# Proteins captured after sterculic acid feeding in LPS-stimulated mouse DC2.4 dendritic cells, versus DMSO

Sterculic acid is a natural oleic acid analogue that carries a strained cyclopropene ring. This ring reacts with tetrazines through an inverse electron-demand Diels-Alder reaction, so the fatty acid can serve as a bioorthogonal handle. Mouse DC2.4 dendritic cells were first activated with LPS, a bacterial cell-wall component that signals through TLR4, and then fed sterculic acid or DMSO vehicle. Lysates were reacted with biotin-tetrazine, and the tagged proteins were captured on streptavidin beads and identified by label-free mass spectrometry.

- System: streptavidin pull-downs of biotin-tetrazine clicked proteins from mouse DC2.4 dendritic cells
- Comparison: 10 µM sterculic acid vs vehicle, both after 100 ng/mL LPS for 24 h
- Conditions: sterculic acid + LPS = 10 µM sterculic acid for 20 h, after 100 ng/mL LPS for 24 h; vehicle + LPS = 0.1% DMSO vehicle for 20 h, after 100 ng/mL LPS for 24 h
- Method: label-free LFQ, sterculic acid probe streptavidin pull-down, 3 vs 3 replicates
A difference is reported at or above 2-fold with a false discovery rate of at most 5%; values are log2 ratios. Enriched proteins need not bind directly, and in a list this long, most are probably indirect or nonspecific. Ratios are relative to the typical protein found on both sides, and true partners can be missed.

Of 2968 proteins tested, 241 were enriched.

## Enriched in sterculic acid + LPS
symbol	protein_name	log2_ratio
Sri	Sorcin	+4.3
Pafah1b3	Platelet-activating factor acetylhydrolase IB subunit alpha1	+4.0
Fbxl8	F-box/LRR-repeat protein 8	+3.8
Dck	Deoxycytidine kinase	+3.7
Ccdc93	Coiled-coil domain-containing protein 93	+3.5
Rp2	Protein XRP2	+3.3
Anp32e	Acidic leucine-rich nuclear phosphoprotein 32 family member E	+3.0
Spryd7	SPRY domain-containing protein 7	+3.0
Kpna6	Importin subunit alpha-7	+2.8
S100a11	Protein S100-A11	+2.8
Psmd5	26S proteasome non-ATPase regulatory subunit 5	+2.8
Stam	Signal transducing adapter molecule 1	+2.7
Cd14	Monocyte differentiation antigen CD14	+2.7
Kpna3	Importin subunit alpha-4	+2.7
Bst2	Bone marrow stromal antigen 2	+2.7
Erh	Enhancer of rudimentary homolog	+2.6
Trappc3	Trafficking protein particle complex subunit 3	+2.6
Napa	Alpha-soluble NSF attachment protein	+2.5
Rnh1	Ribonuclease inhibitor	+2.4
S100a4	Protein S100-A4	+2.4
Eif3k	Eukaryotic translation initiation factor 3 subunit K	+2.4
Smpdl3b	Acid sphingomyelinase-like phosphodiesterase 3b	+2.2
Gtf2h3	General transcription factor IIH subunit 3	+2.2
Mad2l1bp	MAD2L1-binding protein	+2.2
Commd3	COMM domain-containing protein 3	+2.2
Vta1	Vacuolar protein sorting-associated protein VTA1 homolog	+2.2
Sgta	Small glutamine-rich tetratricopeptide repeat-containing protein alpha	+2.2
Ctsa	Lysosomal protective protein	+2.1
Cyrib	CYFIP-related Rac1 interactor B	+2.1
Mtf2	Metal-response element-binding transcription factor 2	+2.0
Abhd17b	Alpha/beta hydrolase domain-containing protein 17B	+2.0
Exosc5	Exosome complex component RRP46	+2.0
Grpel2	GrpE protein homolog 2, mitochondrial	+2.0
Mapre1	Microtubule-associated protein RP/EB family member 1	+2.0
Cox5b	Cytochrome c oxidase subunit 5B, mitochondrial	+1.9
Kpna1	Importin subunit alpha-5	+1.9
Rap1gds1	Rap1 GTPase-GDP dissociation stimulator 1	+1.9
Casp7	Caspase-7	+1.9
Anxa7	Annexin A7	+1.9
Gmppb	Mannose-1-phosphate guanylyltransferase catalytic subunit beta	+1.9
Snap23	Synaptosomal-associated protein 23	+1.9
Ncbp2	Nuclear cap-binding protein subunit 2	+1.9
Tmem201	Transmembrane protein 201	+1.8
Ccdc51	Mitochondrial potassium channel	+1.8
Itpa	Inosine triphosphate pyrophosphatase	+1.8
Q91WE4	UPF0729 protein C18orf32 homolog	+1.8
Snu13	NHP2-like protein 1	+1.8
Ptpa	Serine/threonine-protein phosphatase 2A activator	+1.8
Slc44a2	Choline transporter-like protein 2	+1.8
Anp32b	Acidic leucine-rich nuclear phosphoprotein 32 family member B	+1.8
Mau2	MAU2 chromatid cohesion factor homolog	+1.7
Tagln2	Transgelin-2	+1.7
Psmg3	Proteasome assembly chaperone 3	+1.7
Gltp	Glycolipid transfer protein	+1.7
Sugt1	Protein SGT1 homolog	+1.7
Galk2	N-acetylgalactosamine kinase	+1.7
Lamtor1	Ragulator complex protein LAMTOR1	+1.7
Ubxn7	UBX domain-containing protein 7	+1.7
Ebp	3-beta-hydroxysteroid-Delta(8),Delta(7)-isomerase	+1.7
Idh3a	Isocitrate dehydrogenase [NAD] subunit alpha, mitochondrial	+1.7
S100a10	Protein S100-A10	+1.7
Pgls	6-phosphogluconolactonase	+1.7
Hgh1	Protein HGH1 homolog	+1.7
Abhd5	1-acylglycerol-3-phosphate O-acyltransferase ABHD5	+1.7
Rnaset2b/Rnaset2a	Ribonuclease T2-B	+1.6
Commd9	COMM domain-containing protein 9	+1.6
Tmem176b	Transmembrane protein 176B	+1.6
Lat2	Linker for activation of T-cells family member 2	+1.6
Ywhab	14-3-3 protein beta/alpha	+1.6
Atp6v1h	V-type proton ATPase subunit H	+1.6
Snrpd3	Small nuclear ribonucleoprotein Sm D3	+1.6
Brox	BRO1 domain-containing protein BROX	+1.6
Eif2b2	Translation initiation factor eIF2B subunit beta	+1.6
Hspbp1	Hsp70-binding protein 1	+1.6
Ntmt1	N-terminal Xaa-Pro-Lys N-methyltransferase 1	+1.6
Prim1	DNA primase small subunit	+1.6
Dph5	Diphthine methyl ester synthase	+1.6
Sh3glb2	Endophilin-B2	+1.6
Prpsap1	Phosphoribosyl pyrophosphate synthase-associated protein 1	+1.6
Yipf5	Protein YIPF5	+1.6
Rfc4	Replication factor C subunit 4	+1.6
Nxn	Nucleoredoxin	+1.6
Lnpk	Endoplasmic reticulum junction formation protein lunapark	+1.5
Npepl1	Probable aminopeptidase NPEPL1	+1.5
Chm	Rab proteins geranylgeranyltransferase component A 1	+1.5
Cln3	Battenin	+1.5
Ywhaq	14-3-3 protein theta	+1.5
Grcc10	Protein C10	+1.5
Eci1	Enoyl-CoA delta isomerase 1, mitochondrial	+1.5
Armc8	Armadillo repeat-containing protein 8	+1.5
Ppp2r1a	Serine/threonine-protein phosphatase 2A 65 kDa regulatory subunit A alpha isoform	+1.5
Casp8	Caspase-8	+1.5
Pafah1b2	Platelet-activating factor acetylhydrolase IB subunit alpha2	+1.5
Thumpd1	THUMP domain-containing protein 1	+1.5
Spr	Sepiapterin reductase	+1.5
Lancl1	Glutathione S-transferase LANCL1	+1.5
Acad8	Isobutyryl-CoA dehydrogenase, mitochondrial	+1.4
Slc15a3	Solute carrier family 15 member 3	+1.4
Cand1	Cullin-associated NEDD8-dissociated protein 1	+1.4
Saal1	Protein SAAL1	+1.4
Tgm2	Protein-glutamine gamma-glutamyltransferase 2	+1.4
Prune1	Exopolyphosphatase PRUNE1	+1.4
Dglucy	D-glutamate cyclase, mitochondrial	+1.4
Pip4p2	Type 2 phosphatidylinositol 4,5-bisphosphate 4-phosphatase	+1.4
Gpd1l	Glycerol-3-phosphate dehydrogenase 1-like protein	+1.4
Supv3l1	ATP-dependent RNA helicase SUPV3L1, mitochondrial	+1.4
Nae1	NEDD8-activating enzyme E1 regulatory subunit	+1.4
Sh3glb1	Endophilin-B1	+1.4
Tomm34	Mitochondrial import receptor subunit TOM34	+1.4
Plaa	Phospholipase A-2-activating protein	+1.4
Brd4	Bromodomain-containing protein 4	+1.4
Carnmt1	Carnosine N-methyltransferase	+1.4
Mrpl39	Large ribosomal subunit protein mL39	+1.4
Peds1	Plasmanylethanolamine desaturase 1	+1.4
Ube2d3/Ube2d2b/Ube2d2	Ubiquitin-conjugating enzyme E2 D3	+1.4
Pbdc1	Protein PBDC1	+1.4
Tom1	Target of Myb1 membrane trafficking protein	+1.4
Rplp1	Large ribosomal subunit protein P1	+1.4
Mlec	Malectin	+1.4
Tal1	T-cell acute lymphocytic leukemia protein 1 homolog	+1.4
Lss	Lanosterol synthase	+1.3
Aldh3b3/Aldh3b1/Aldh3b2	Aldehyde dehydrogenase family 3 member B3	+1.3
Qki	KH domain-containing RNA-binding protein QKI	+1.3
Eif3e	Eukaryotic translation initiation factor 3 subunit E	+1.3
Arhgap30	Rho GTPase-activating protein 30	+1.3
Acp1	Low molecular weight phosphotyrosine protein phosphatase	+1.3
Lipe	Hormone-sensitive lipase	+1.3
Gk	Glycerol kinase	+1.3
Ppp2cb	Serine/threonine-protein phosphatase 2A catalytic subunit beta isoform	+1.3
Stam2	Signal transducing adapter molecule 2	+1.3
Mcoln2	Mucolipin-2	+1.3
Brat1	Integrator complex assembly factor BRAT1	+1.3
Nceh1	Neutral cholesterol ester hydrolase 1	+1.3
Slc30a7	Zinc transporter 7	+1.3
Ccnk	Cyclin-K	+1.3
Sdhd	Succinate dehydrogenase [ubiquinone] cytochrome b small subunit, mitochondrial	+1.3
Suclg2	Succinate--CoA ligase [GDP-forming] subunit beta, mitochondrial	+1.3
Ctnnbl1	Beta-catenin-like protein 1	+1.3
Heatr3	HEAT repeat-containing protein 3	+1.3
Aldh9a1	4-trimethylaminobutyraldehyde dehydrogenase	+1.3
Rxrb	Retinoic acid receptor RXR-beta	+1.2
Clic1	Chloride intracellular channel protein 1	+1.2
Orc5	Origin recognition complex subunit 5	+1.2
Bag6	Large proline-rich protein BAG6	+1.2
Sae1	SUMO-activating enzyme subunit 1	+1.2
Ipo5	Importin-5	+1.2
Tom1l2	TOM1-like protein 2	+1.2
Get3	ATPase GET3	+1.2
Polr1b	DNA-directed RNA polymerase I subunit RPA2	+1.2
Etfa	Electron transfer flavoprotein subunit alpha, mitochondrial	+1.2
Ppp2r5e	Serine/threonine-protein phosphatase 2A 56 kDa regulatory subunit epsilon isoform	+1.2
Pcna	Proliferating cell nuclear antigen	+1.2
Nt5c3b	7-methylguanosine phosphate-specific 5'-nucleotidase	+1.2
Noc2l	Nucleolar complex protein 2 homolog	+1.2
Api5	Apoptosis inhibitor 5	+1.2
Hk3	Hexokinase-3	+1.2
Spcs2	Signal peptidase complex subunit 2	+1.2
Tmco1	Calcium load-activated calcium channel	+1.2
Pde2a	cGMP-dependent 3',5'-cyclic phosphodiesterase	+1.2
Lims1	LIM and senescent cell antigen-like-containing domain protein 1	+1.2
Rab31	Ras-related protein Rab-31	+1.2
Gfm2	Ribosome-releasing factor 2, mitochondrial	+1.2
M6pr	Cation-dependent mannose-6-phosphate receptor	+1.1
Ncf1	Neutrophil cytosol factor 1	+1.1
Ppp1ca	Serine/threonine-protein phosphatase PP1-alpha catalytic subunit	+1.1
Nup50	Nuclear pore complex protein Nup50	+1.1
Gps1	COP9 signalosome complex subunit 1	+1.1
Mob2	MOB kinase activator 2	+1.1
Pex3	Peroxisomal biogenesis factor 3	+1.1
Ywhah	14-3-3 protein eta	+1.1
Comt	Catechol O-methyltransferase	+1.1
Vat1	Synaptic vesicle membrane protein VAT-1 homolog	+1.1
Plp2	Proteolipid protein 2	+1.1
Aprt	Adenine phosphoribosyltransferase	+1.1
Eif6	Eukaryotic translation initiation factor 6	+1.1
Psme4	Proteasome activator complex subunit 4	+1.1
Mavs	Mitochondrial antiviral-signaling protein	+1.1
Galk1	Galactokinase	+1.1
Tmx4	Thioredoxin-related transmembrane protein 4	+1.1
Cops5	COP9 signalosome complex subunit 5	+1.1
Ppp1cb	Serine/threonine-protein phosphatase PP1-beta catalytic subunit	+1.1
Cdc37l1	Hsp90 co-chaperone Cdc37-like 1	+1.1
Tpp1	Tripeptidyl-peptidase 1	+1.1
Hpgds	Hematopoietic prostaglandin D synthase	+1.1
Nop9	Nucleolar protein 9	+1.1
Dnajc7	DnaJ homolog subfamily C member 7	+1.1
Eif3m	Eukaryotic translation initiation factor 3 subunit M	+1.1
Slc44a1	Choline transporter-like protein 1	+1.1
Vdac2	Non-selective voltage-gated ion channel VDAC2	+1.1
Cul5	Cullin-5	+1.1
Rps15a	Small ribosomal subunit protein uS8	+1.1
Slc2a1	Solute carrier family 2, facilitated glucose transporter member 1	+1.1
Retsat	All-trans-retinol 13,14-reductase	+1.1
Fbxo22	F-box only protein 22	+1.1
Armc6	Armadillo repeat-containing protein 6	+1.1
Pus10	tRNA pseudouridine synthase Pus10	+1.1
Eif2b5	Translation initiation factor eIF2B subunit epsilon	+1.1
Emc4	ER membrane protein complex subunit 4	+1.1
Rmnd5a	E3 ubiquitin-protein ligase RMND5A	+1.1
Scamp2	Secretory carrier-associated membrane protein 2	+1.0
Ube2z	Ubiquitin-conjugating enzyme E2 Z	+1.0
Osgep	tRNA N6-adenosine threonylcarbamoyltransferase	+1.0
Anxa4	Annexin A4	+1.0
Kpnb1	Importin subunit beta-1	+1.0
Nt5c3a	Cytosolic 5'-nucleotidase 3A	+1.0
Vkorc1l1	Vitamin K epoxide reductase complex subunit 1-like protein 1	+1.0
Cdc123	Translation initiation factor eIF2 assembly protein	+1.0
Ptrhd1	Putative peptidyl-tRNA hydrolase PTRHD1	+1.0
Pa2g4	Proliferation-associated protein 2G4	+1.0
Adpgk	ADP-dependent glucokinase	+1.0
Ak4	Adenylate kinase 4, mitochondrial	+1.0
Skp1	S-phase kinase-associated protein 1	+1.0
Kdm2a	Lysine-specific demethylase 2A	+1.0
Gnaq	Guanine nucleotide-binding protein G(q) subunit alpha	+1.0
Cdipt	CDP-diacylglycerol--inositol 3-phosphatidyltransferase	+1.0
Gtf2b	Transcription initiation factor IIB	+1.0
Map1s	Microtubule-associated protein 1S	+1.0
Pdha1	Pyruvate dehydrogenase E1 component subunit alpha, somatic form, mitochondrial	+1.0
Rfc3	Replication factor C subunit 3	+1.0
Renbp	N-acylglucosamine 2-epimerase	+1.0
Clcn5	H(+)/Cl(-) exchange transporter 5	+1.0
Nutf2	Nuclear transport factor 2	+1.0
Tnpo3	Transportin-3	+1.0

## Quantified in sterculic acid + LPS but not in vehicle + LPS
gene	protein_name	replicates_detected
Rpl30	Large ribosomal subunit protein eL30	3/3
Slc25a25/Slc25a23	Mitochondrial adenyl nucleotide antiporter SLC25A25	3/3
Tmem38b	Trimeric intracellular cation channel type B	3/3
Pef1	Peflin	3/3
Mis12	Protein MIS12 homolog	3/3
Rce1	CAAX prenyl protease 2	3/3
Nt5c	5'(3')-deoxyribonucleotidase, cytosolic type	3/3
Plscr3	Phospholipid scramblase 3	3/3
Mettl26	Methyltransferase-like 26	3/3
Abhd16a	Phosphatidylserine lipase ABHD16A	3/3
Scfd2	Sec1 family domain-containing protein 2	3/3
Cog4	Conserved oligomeric Golgi complex subunit 4	3/3
Spred1	Sprouty-related, EVH1 domain-containing protein 1	3/3
Ndufb1	NADH dehydrogenase [ubiquinone] 1 beta subcomplex subunit 1	3/3
Tmco6	Transmembrane and coiled-coil domain-containing protein 6	3/3
Polr3c	DNA-directed RNA polymerase III subunit RPC3	3/3
Pank1	Pantothenate kinase 1	3/3
Ttc39b	Tetratricopeptide repeat protein 39B	3/3

The proteins enriched on the probe side are a mixed set: sorcin, importin alpha subunits, S100 proteins, ESCRT-associated Vta1 and Stam, and the GPI-anchored LPS co-receptor CD14. They do not form a single recognised class of acylated proteins. Enrichment shows that a protein was captured along with the probe, but it does not by itself prove covalent fatty acylation; tight lipid binding or indirect co-capture can also give a signal.